== Bos taurus Cysteine-rich secretory protein LCCL domain-containing 2 (CRISPLD2) ==

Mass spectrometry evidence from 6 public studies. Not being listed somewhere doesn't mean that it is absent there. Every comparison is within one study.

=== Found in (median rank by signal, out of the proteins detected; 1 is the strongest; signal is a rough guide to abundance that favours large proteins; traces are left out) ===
• cottage cheese (microbial community with Bos taurus): #65 of 700 (1 study)
• Brie cheese (microbial community with Bos taurus): #95 of 1400 (1 study)
• milk (Bos mutus with Bos taurus): #65 of 410 (1 study)
• yogurt (microbial community with Bos taurus): #83 of 580 (1 study)
• milk: #76 of 410 (2 studies, 62 to 89)
• kefir (microbial community with Bos taurus): #120 of 390 (1 study)
• sour cream (microbial community with Bos taurus): #130 of 400 (1 study)
• milk somatic cells: #600 of 1500 (1 study)
• cumulus cells: #750 of 2100 (1 study)

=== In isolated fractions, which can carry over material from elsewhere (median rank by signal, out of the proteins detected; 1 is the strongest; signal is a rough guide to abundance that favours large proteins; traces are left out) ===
• infant formula, extracellular vesicles: #130 of 480 (1 study)

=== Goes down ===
• conventional differentiation medium vs undifferentiated myoblasts in myoblast medium [primary bovine myoblast lines derived from skeletal muscle and expanded in culture]: 1.7× (n=2)